PP_2007, P-47-related protein in Pseudomonas putida [Q88LC8]

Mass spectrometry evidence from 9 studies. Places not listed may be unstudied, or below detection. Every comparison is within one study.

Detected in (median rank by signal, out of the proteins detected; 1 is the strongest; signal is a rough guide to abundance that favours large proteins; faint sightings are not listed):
- cultured cells  #960 of 2100 (8 studies, middle half 720 to 1100)

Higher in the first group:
- Pseudomonas putida KT2440 wild-type cells carrying plasmid pTE518; 0.5 g/L isoprenol vs glucose: 1.6x (n=2)
- Pseudomonas putida KT2440 engineered strain 2595; 24 h vs 8 h in deepwell plates: 13x (n=3)
- Pseudomonas putida KT2440 engineered strain 2595; 48 h vs 8 h in deepwell plates: 10x (n=3)
- Pseudomonas putida KT2440 engineered strain 2595; 24 h vs 8 h in tubes: 15x (n=3)
- Pseudomonas putida KT2440 engineered strain 2595; 48 h vs 8 h in tubes: 16x (n=3)
- Pseudomonas putida KT2440 CRISPRi strains engineered for isoprenol production; CRISPRi PP_0368+PP_0751+PP_0812+PP_0815 vs control strain: 6.2x (n=3)
- Pseudomonas putida KT2440 CRISPRi strains engineered for isoprenol production; CRISPRi PP_0368+PP_0812+PP_0813+PP_0815 vs control strain: 7.1x (n=3)
- Pseudomonas putida KT2440 CRISPRi strains engineered for isoprenol production; CRISPRi PP_0812+PP_0815+PP_4189 vs control strain: 5.6x (n=3)
- Pseudomonas putida KT2440 CRISPRi strains engineered for isoprenol production; CRISPRi PP_0813+PP_0814+PP_0815 vs control strain: 6.6x (n=3)

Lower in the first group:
- Pseudomonas putida KT2440 cells in early exponential growth; 30 mM NaF vs no NaF in PP_3125 deletion: 1.8x (n=3)
- Pseudomonas putida KT2440 cells; 50 uM PQQ vs DMSO, start-phase culture: 2x (n=4)
- genome-reduced Pseudomonas putida KT2440 SEM1.4 cells grown on acetate minimal medium; acetate-evolved clone vs parental strain, both grown in 100 mM acetate: quantified only in Parental (n=4)
- genome-reduced Pseudomonas putida KT2440 SEM1.4 cells grown on acetate minimal medium; gacA E197K and fabB L77P double mutant vs parental strain, both grown in 100 mM acetate: quantified only in Parental (n=4)